## Ornithine decarboxylase (ODC1) in Homo sapiens

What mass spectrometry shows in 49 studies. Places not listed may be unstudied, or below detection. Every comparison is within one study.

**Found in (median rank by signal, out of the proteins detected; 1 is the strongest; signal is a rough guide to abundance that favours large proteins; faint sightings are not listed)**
* iPSC-derived midbrain progenitor cells [rank 2100 of 6700 (1 study)]
* prostate cancer cells [rank 1200 of 2000 (1 study)]
* HCT116 cells [rank 3200 of 8500 (6 studies, 2200 to 5600)]
* sperm [rank 2900 of 5000 (1 study)]
* glioblastoma cells [rank 3600 of 7200 (1 study)]
* induced neurons [rank 4300 of 8100 (2 studies, 3800 to 4800)]
* PC-3 cells [rank 3900 of 6600 (4 studies, 1600 to 5900)]
* neural stem cells [rank 4500 of 8400 (2 studies, 2500 to 6400)]
* A375 cells [rank 4800 of 9000 (1 study)]
* OVCAR-8 cells [rank 4200 of 6600 (1 study)]
* NCI-H1568 cells [rank 4500 of 7200 (1 study)]
* OCI-Ly1 cells [rank 4800 of 7900 (1 study)]
* HT-29 cells [rank 4700 of 7500 (1 study)]
* iPSC-derived neurons [rank 4800 of 7400 (2 studies, 4500 to 5100)]
* SH-SY5Y cells [rank 5400 of 8400 (2 studies, 4800 to 6000)]
* HAP1 cells [rank 5100 of 7600 (1 study)]
* MCF7 cells [rank 5800 of 8900 (1 study)]
* HEK293 cells [rank 5900 of 8700 (1 study)]
* lung [rank 6000 of 8800 (1 study)]
* 1321N1 cells [rank 6900 of 11000 (1 study)]
* LS180 cells [rank 7000 of 11000 (1 study)]

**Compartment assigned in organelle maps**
* cytosol [NCI-H2009 cells]

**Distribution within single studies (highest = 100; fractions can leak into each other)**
* HCC1187 cells 100, HCC1937 cells 34, HCC1954 cells 24, LCC2 cells 19, down to HCC70 cells 14
* MDA-MB-157 cells 100, SUM149PT cells 67, T47D cells 63, HCC38 cells 63, down to HCC1419 cells 34
* Kasumi-2 cells 100, COG-LL-332h cells 76, MHH-CALL-3 cells 73, MOLT-4 cells 59, down to COG-LL-394h cells 11

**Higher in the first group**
* CB039 (24 h) vs DMSO [human HCT-116 colon cancer cells]: 1.7× (n=4)
* MG132 vs untreated, in wild type [cytosolic fraction of human HEK293 cells]: quantified only in WT MG132 (n=3)
* elesclomol with CuCl2 vs vehicle (DMSO) [human HT-1080 fibrosarcoma cells]: 2.9× (n=3)
* 8 uM Bortezomib (4 h) vs untreated, proliferative cells [human IMR90 lung fibroblasts]: 1.8× (n=4)
* Ngn2-induced neurons (18 days) vs hiPSCs [human hiPSC-derived Ngn2-induced neurons vs human hiPSCs]: 2.3× (n=2)
* day 1 vs day 0 of neuronal differentiation [H9 human embryonic stem cells differentiating into induced neurons by NGN2 induction]: 4.3× (n=2)
* day 2 vs day 0 of neuronal differentiation [H9 human embryonic stem cells differentiating into induced neurons by NGN2 induction]: 2.8× (n=2)
* day 4 vs day 0 of neuronal differentiation [H9 human embryonic stem cells differentiating into induced neurons by NGN2 induction]: 18× (n=2)
* day 6 vs day 0 of neuronal differentiation [H9 human embryonic stem cells differentiating into induced neurons by NGN2 induction]: 19× (n=2); this study has 3 more such comparisons
* LPS and flagellin (3 h) vs untreated [preterm infant-derived intestinal epithelial organoid monolayers]: 2.8× (n=30)
* day 3 of neuronal differentiation vs undifferentiated iPSCs [human KOLF2.1J iPSCs differentiated into neurons in culture]: 2.6× (n=5)
* day 11 of differentiation vs day 0 iPSCs [human Ff-I01 iPSCs differentiated into hepatocyte-like cells in 2D culture]: 4.7× (n=3)
* day 13 of differentiation vs day 0 iPSCs [human Ff-I01 iPSCs differentiated into hepatocyte-like cells in 2D culture]: 20× (n=3)
* day 17 of differentiation vs day 0 iPSCs [human Ff-I01 iPSCs differentiated into hepatocyte-like cells in 2D culture]: 3.7× (n=2)
* day 21 of differentiation vs day 0 iPSCs [human Ff-I01 iPSCs differentiated into hepatocyte-like cells in 2D culture]: 3.4× (n=3)
* TGFb vs serum-free medium alone [human LX2 hepatic stellate cells]: 2.2× (n=3)
* long-term estrogen-deprived (LTED) cells in their own estrogen-free medium vs parental cells in normal medium [human MCF7 breast cancer cells]: 3.8× (n=3)
* tamoxifen-resistant (TAMR) cells with 4-hydroxytamoxifen vs parental cells in normal medium [human MCF7 breast cancer cells]: 4× (n=3)
* differentiation time point 10 vs time point 1 [human iPSC-derived patterned motor neurons]: 6.9× (n=2)
* 100 nM carfilzomib (4 h) vs DMSO [human OPM2 multiple myeloma cells]: 2.8× (n=3)
* 3 nM carfilzomib (16 h) vs DMSO [human OPM2 multiple myeloma cells]: 2.2× (n=3)
* PC3 prostate cancer cells vs benign RWPE-1 cells, both in MEM [human PC3 prostate cancer cells vs human RWPE-1 benign prostate epithelial cells]: quantified only in PC3 (n=3)
* differentiated vs undifferentiated, wild type [human SH-SY5Y neuroblastoma cells]: quantified only in Diff WT (n=3)
* tRNALeu(TAA) transfection vs no tRNA, both with 100 nM camptothecin [human TOV-112D ovarian cancer cells treated with transfection reagent]: 2.1× (n=3)
* 2% DMSO vs N2B27 medium without DMSO [human naive pluripotent stem cells differentiated in 2D culture toward trophectoderm]: 1.7×
* temozolomide for 21 days vs untreated [human U251 glioblastoma cells under continuous temozolomide treatment]: 2.9× (n=5)

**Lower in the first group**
* gefitinib (48 h) vs untreated, both with control siRNA [human A431 epidermoid carcinoma cells]: 1.9× (n=3)
* covalent PIN1 inhibitor CL41 vs DMSO [cultured human cells]: 1.7× (n=2)
* covalent PIN1 inhibitor CL71 vs DMSO [cultured human cells]: 2× (n=2)
* covalent PIN1 inhibitor CL74 vs DMSO [cultured human cells]: 1.5× (n=2)
* 14 days of differentiation (PBS) vs undifferentiated [human neural stem cells differentiated in culture for 14 days vs human neural stem cells in culture]: 3.9× (n=3)
* auxin-induced UPF1 depletion (15 h) vs DMSO [human HCT116 cells with auxin-inducible degron-tagged UPF1]: 1.5× (n=5)
* auxin-induced UPF1 depletion (18 h) vs DMSO [human HCT116 cells with auxin-inducible degron-tagged UPF1]: 1.7× (n=5)
* auxin-induced UPF1 depletion (24 h) vs DMSO [human HCT116 cells with auxin-inducible degron-tagged UPF1]: 1.5× (n=4)
* doxycycline-induced SPG7 E409Q vs uninduced (DMSO) [human HEK cells with inducible His-tagged SPG7]: 2.3× (n=5)
* PHD2 and GSTP1 double knockout vs control [human HT29 colorectal cancer cells]: 2.7× (n=3)
* replicative senescence vs proliferative, both treated with 8 uM Bortezomib for 4 h [human IMR90 lung fibroblasts]: 1.9× (n=4)
* Torin vs untreated, in quintuple ER-phagy receptor knockout [day-12 induced neurons derived from human H9 embryonic stem cells]: 1.6× (n=3)
* triciribine (6 h) vs DMSO (6 h) [human KASUMI-2 acute lymphoblastic leukemia cells]: 1.3× (n=4)
* 25% cell-free amniotic fluid vs none, both with TGFb [human LX2 hepatic stellate cells]: 2.2× (n=3)
* WEHI-092 (6 h) vs DMSO [human MDA-MB-231 breast cancer cells]: 2× (n=5)
* IFN-γ (24 h) vs no IFN-γ, both with negative control siRNA [human NCI-H1944 lung adenocarcinoma cells]: 3.6× (n=3)
* IFN-γ (48 h) vs no IFN-γ, both with negative control siRNA [human NCI-H1944 lung adenocarcinoma cells]: 4.4× (n=3)
* IFN-γ (24 h) vs no IFN-γ, both with PTP4A1 siRNA [human NCI-H1944 lung adenocarcinoma cells]: 3.2× (n=3)
* IFN-γ (48 h) vs no IFN-γ, both with PTP4A1 siRNA [human NCI-H1944 lung adenocarcinoma cells]: 3.9× (n=3)
* temozolomide for 6 days vs untreated [human U251 glioblastoma cells under continuous temozolomide treatment]: quantified only in Day 0 (n=5)